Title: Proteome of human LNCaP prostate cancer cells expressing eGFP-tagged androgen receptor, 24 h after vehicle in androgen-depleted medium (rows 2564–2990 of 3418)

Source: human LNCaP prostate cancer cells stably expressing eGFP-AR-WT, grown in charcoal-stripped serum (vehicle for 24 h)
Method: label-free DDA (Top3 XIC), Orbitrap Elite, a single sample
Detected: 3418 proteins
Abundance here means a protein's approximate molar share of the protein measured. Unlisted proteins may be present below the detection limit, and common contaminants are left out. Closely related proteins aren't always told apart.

rank,gene,amount (ppm)
2564,LSG1,20
2565,CENPB,20
2566,RAD23A,20
2567,ITGAV,20
2568,RNF20,20
2569,GIPC1,20
2570,PPP6R1,20
2571,NOSIP,20
2572,CCDC51,20
2573,ALG6,20
2574,CHP1,20
2575,WDR44,20
2576,STXBP3,20
2577,SLC30A7,20
2578,SCARB1,20
2579,TMEM43,20
2580,SLC30A4,20
2581,PHAX,20
2582,POLR2G,20
2583,XAB2,20
2584,TDRKH,20
2585,GPAA1,20
2586,ELP1,20
2587,TACC2,20
2588,ABCB8,19
2589,THEM4,19
2590,NUP188,19
2591,HTRA2,19
2592,MAPK3,19
2593,RRAS,19
2594,ZC3H15,19
2595,MICOS13,19
2596,TIA1,19
2597,RABGGTB,19
2598,PTK2B,19
2599,CLU,19
2600,HECTD3,19
2601,RPP30,19
2602,RBM26,19
2603,RNF214,19
2604,BPTF,19
2605,ANKRD28,19
2606,DIP2B,19
2607,CLCC1,19
2608,NSUN5,19
2609,HSD11B2,19
2610,WDR74,19
2611,ABHD12,19
2612,DNAJC3,19
2613,METAP2,19
2614,CNOT3,19
2615,NUDT8,19
2616,PTBP3,19
2617,NAA50,19
2618,POLR1G,19
2619,WDR11,19
2620,MYEF2,19
2621,CTCF,19
2622,PFDN5,19
2623,ABHD14B,18
2624,CPPED1,18
2625,SCAMP2,18
2626,ARL6IP4,18
2627,C5orf22,18
2628,MIA2,18
2629,GTF2B,18
2630,ITPA,18
2631,RWDD1,18
2632,ST14,18
2633,RUFY1,18
2634,ARMC10,18
2635,NOP16,18
2636,KAT7,18
2637,RAB3GAP1,18
2638,MRPL4,18
2639,ENOPH1,18
2640,RSRC2,18
2641,MAD2L1,18
2642,PNO1,18
2643,SPG21,18
2644,PLPP6,18
2645,MRPS31,18
2646,RABAC1,18
2647,ANKHD1,18
2648,MRPL23,18
2649,MARCHF5,18
2650,RAP2B,18
2651,DDX50,18
2652,GADD45GIP1,18
2653,HSD17B7,18
2654,FAF1,18
2655,IWS1,18
2656,GPHN,18
2657,BAX,18
2658,POM121C,18
2659,INTS1,18
2660,RAB24,18
2661,TACO1,18
2662,COX7A2,18
2663,CCDC124,17
2664,NIF3L1,17
2665,UTP3,17
2666,ZC3H18,17
2667,IGFBP2,17
2668,THUMPD3,17
2669,AGAP3,17
2670,MBNL1,17
2671,SF3B5,17
2672,POLR1E,17
2673,ANAPC7,17
2674,TBCE,17
2675,COMTD1,17
2676,IMP4,17
2677,SLC38A10,17
2678,MAN2A1,17
2679,PPP2CA,17
2680,FHIP2A,17
2681,PDF,17
2682,HECTD1,17
2683,YIPF4,17
2684,PTGR3,17
2685,UBAP2,17
2686,NLRP2,17
2687,ARID1A,17
2688,CNOT10,17
2689,BOLA2,17
2690,ZDHHC13,17
2691,RELCH,17
2692,PRSS8,17
2693,TMEM168,17
2694,ANKFY1,17
2695,GLYR1,17
2696,CHPT1,17
2697,PPFIA2,17
2698,ATP1A3,17
2699,NUDT9,16
2700,KPNA3,16
2701,PEX5,16
2702,DHX16,16
2703,ABI1,16
2704,INF2,16
2705,DDX51,16
2706,PCBP3,16
2707,ISCU,16
2708,ATP6V1C1,16
2709,RIPOR2,16
2710,RFC5,16
2711,ITPR3,16
2712,MRPS35,16
2713,TBC1D15,16
2714,TUT7,16
2715,DAG1,16
2716,ZNF598,16
2717,AARS2,16
2718,WDR70,16
2719,AP1M1,16
2720,NHSL3,16
2721,AKT1,16
2722,CDK9,16
2723,MRPS15,16
2724,RPS6KA1,16
2725,LBR,16
2726,ENSA,16
2727,PDLIM1,16
2728,ABCB7,16
2729,WDR75,16
2730,OPLAH,16
2731,PBXIP1,16
2732,MRPL55,16
2733,DCTN6,16
2734,TMEM9,16
2735,POLR2C,16
2736,ACSF3,16
2737,TUBG1,16
2738,MAN1B1,15
2739,NCDN,15
2740,ASPSCR1,15
2741,DPH5,15
2742,ARFGAP1,15
2743,RAB8B,15
2744,SCAF4,15
2745,NDUFB8,15
2746,GOLPH3,15
2747,SLC25A16,15
2748,TOR1AIP2,15
2749,LPCAT1,15
2750,ZNF732,15
2751,ELP2,15
2752,POFUT1,15
2753,OGFR,15
2754,MRPS11,15
2755,ESRP2,15
2756,YRDC,15
2757,FAM114A2,15
2758,MFN1,15
2759,UBAC2,15
2760,CXADR,15
2761,GOSR1,14
2762,GDAP1,14
2763,UBA5,14
2764,EPHX2,14
2765,PRR36,14
2766,NDUFAF2,14
2767,ARFRP1,14
2768,SHPK,14
2769,CC2D1A,14
2770,C12orf57,14
2771,HERC4,14
2772,DDX3Y,14
2773,YTHDC2,14
2774,MAGOHB,14
2775,ZC3HC1,14
2776,RPLP2,14
2777,DNAJC13,14
2778,ALG1,14
2779,HDGFL3,14
2780,GATAD2B,14
2781,EIF2AK2,14
2782,GTF3C1,14
2783,BAD,14
2784,PPIG,14
2785,TXNDC12,14
2786,PPP2R5D,14
2787,CNOT2,14
2788,NUDCD1,14
2789,MYO1B,14
2790,OCRL,14
2791,DGAT1,14
2792,BYSL,14
2793,TATDN1,14
2794,ESF1,14
2795,CDC40,14
2796,RNF114,14
2797,CSTF2T,14
2798,POLE3,14
2799,DCAF11,14
2800,ZMYM2,14
2801,FIS1,14
2802,GMPPA,14
2803,REPIN1,14
2804,AGPAT3,14
2805,PKP2,14
2806,PIK3CD,14
2807,SEPTIN5,14
2808,AGA,14
2809,SDHC,14
2810,CERS6,14
2811,ALDH1A2,14
2812,PPFIBP2,14
2813,GAGE4,13
2814,PSEN2,13
2815,CCDC50,13
2816,NOC3L,13
2817,CHDH,13
2818,SLC44A2,13
2819,EIPR1,13
2820,SP3,13
2821,TRIR,13
2822,TBX3,13
2823,METTL3,13
2824,ZW10,13
2825,ATP9A,13
2826,ARHGAP29,13
2827,DDX41,13
2828,HARS2,13
2829,SLC19A1,13
2830,VASP,13
2831,RRP15,13
2832,CAMSAP1,13
2833,B3GAT3,13
2834,TRIP12,13
2835,GOPC,13
2836,MT-ND5,13
2837,PSMG2,13
2838,CFL2,13
2839,ODR4,13
2840,SLC4A7,13
2841,INTS3,13
2842,TSR2,13
2843,FAM8A1,13
2844,INTS7,13
2845,TMCO1,13
2846,ABHD16A,13
2847,PARS2,13
2848,RPA3,13
2849,HOOK1,13
2850,GLMN,13
2851,RHOB,13
2852,RNF14,13
2853,AAGAB,13
2854,DNAJC2,13
2855,ATRN,13
2856,WDR33,13
2857,HLTF,13
2858,ARL6IP1,13
2859,IBA57,13
2860,METTL26,13
2861,DHX37,13
2862,STX4,13
2863,TERF2,13
2864,SLC25A12,13
2865,TMF1,13
2866,ATP6V1F,13
2867,RALB,13
2868,NSMCE3,13
2869,FKBP15,13
2870,KHDRBS3,12
2871,SPTLC2,12
2872,CNOT11,12
2873,MTX3,12
2874,EPB41L5,12
2875,PRCC,12
2876,BSDC1,12
2877,UBE2E1,12
2878,ILK,12
2879,DYNLT1,12
2880,SERPINB5,12
2881,AP1S1,12
2882,ZMYND8,12
2883,CANT1,12
2884,SRR,12
2885,NDUFA6,12
2886,TNPO3,12
2887,PPP6C,12
2888,DCAKD,12
2889,RRM2,12
2890,WWP2,12
2891,FNBP1L,12
2892,CD2AP,12
2893,RNASEH2C,12
2894,NMT1,12
2895,RBM5,12
2896,PEA15,12
2897,THOC7,12
2898,NRBP1,12
2899,SMAD2,12
2900,WDR55,12
2901,MYO18A,12
2902,MON2,12
2903,NGDN,12
2904,MOB1B,12
2905,PLCG1,12
2906,MCFD2,12
2907,VPS51,12
2908,HIP1,12
2909,QSOX1,12
2910,CFDP1,12
2911,SUMF1,12
2912,EMC4,12
2913,CIAO1,12
2914,ATP7A,12
2915,CDC42EP4,12
2916,RPL38,12
2917,LIMS1,12
2918,STAT5B,11
2919,ZNF428,11
2920,RABL3,11
2921,POLR2M,11
2922,DNPH1,11
2923,EGFR,11
2924,TSPAN6,11
2925,AMPD2,11
2926,COX7A2L,11
2927,PIH1D1,11
2928,ARRB1,11
2929,APOL2,11
2930,SLC39A14,11
2931,PSME3IP1,11
2932,GCLC,11
2933,ATAD1,11
2934,SLC2A1,11
2935,XRCC1,11
2936,ACAP2,11
2937,FNTA,11
2938,GALK2,11
2939,KDM3B,11
2940,EXOSC5,11
2941,KIAA2013,11
2942,RAB35,11
2943,BABAM2,11
2944,PAXBP1,11
2945,CLIP1,11
2946,ATP11C,11
2947,UBQLN4,11
2948,CD99,11
2949,TMEM256,11
2950,MMAA,11
2951,NOMO1,11
2952,HSPA14,11
2953,TDP1,11
2954,FLYWCH2,11
2955,PITHD1,11
2956,BAG3,11
2957,SUOX,11
2958,SDR39U1,11
2959,MBOAT2,11
2960,IAH1,11
2961,ZNF787,11
2962,TBL1XR1,11
2963,CYRIB,11
2964,DLG3,11
2965,ZMYM4,11
2966,CARHSP1,11
2967,SMPD4,11
2968,CDK12,11
2969,ALG5,11
2970,TBC1D9B,11
2971,PTP4A2,11
2972,LENG9,11
2973,TMEM38B,11
2974,DTNB,11
2975,NFKB2,11
2976,TSNAX,11
2977,LANCL2,11
2978,SLAIN2,11
2979,SEPTIN6,11
2980,PRORP,10
2981,PIGS,10
2982,TRIP11,10
2983,YIF1B,10
2984,QRICH1,10
2985,RHPN2,10
2986,DECR2,10
2987,EMC3,10
2988,NDUFAF5,10
2989,MGMT,10
2990,ERBIN,10